SPBC2D10.11c – Putative nucleosome assembly protein C2D10.11C in Schizosaccharomyces pombe [P78920]

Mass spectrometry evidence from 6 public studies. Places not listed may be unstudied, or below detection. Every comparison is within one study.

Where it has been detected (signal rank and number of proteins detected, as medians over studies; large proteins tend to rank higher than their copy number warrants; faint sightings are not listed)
* cultured cells; #530 of 1800 (4 studies, 190 to 930)

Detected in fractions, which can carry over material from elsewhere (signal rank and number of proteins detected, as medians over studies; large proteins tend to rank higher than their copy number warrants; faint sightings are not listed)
* cultured cells, culture medium; #520 of 2800 (1 study)

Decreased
* Schizosaccharomyces pombe whole-cell lysates | phosphate-free medium for 12 h vs before starvation | 1.4x
* Schizosaccharomyces pombe whole-cell lysates | phosphate-free medium for 24 h vs before starvation | 1.5x
* culture medium of Schizosaccharomyces pombe cells grown in defined synthetic medium for 12 h | phosphate starvation for 12 h vs phosphate-replete medium | 1.6x (n=3)